Title: Lipids in fructose medium conditioned by mouse primary hepatocytes

Primary hepatocytes from C57BL/6 mice were cultured for 24 hours in glucose-free DMEM containing 10 mM fructose as the only sugar, plus 10% dialyzed fetal bovine serum. Hepatocytes express ketohexokinase-C, so they can break down fructose and turn its carbon into lipids. The spent medium was extracted and profiled by reversed-phase LC-MS in positive mode; lysophosphatidylcholines, triglycerides and an acylcarnitine were detected.

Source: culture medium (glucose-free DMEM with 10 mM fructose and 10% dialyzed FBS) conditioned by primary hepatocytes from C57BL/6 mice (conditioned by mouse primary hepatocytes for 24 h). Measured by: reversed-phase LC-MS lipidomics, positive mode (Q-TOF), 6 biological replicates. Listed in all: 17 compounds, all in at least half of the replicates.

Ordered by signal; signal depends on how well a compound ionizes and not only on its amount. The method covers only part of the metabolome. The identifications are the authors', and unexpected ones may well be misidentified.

1. LPC 18:2
2. LPC 20:4
3. LPC 22:6
4. TG 16:0_16:1_18:1
5. LPC 18:1
6. CAR 14:2
7. TG 52:3
8. TG 52:2
9. TG 50:3
10. TG 16:0_18:0_18:1
11. TG 16:0_16:0_18:1
12. TG 18:0_18:1_18:1
13. TG 56:8
14. TG 16:0_18:1_22:0
15. TG 56:2
16. TG 18:1_18:2_22:0
17. LPC 18:0

Some of these lipids come from the bovine serum in the medium and not only from the hepatocytes.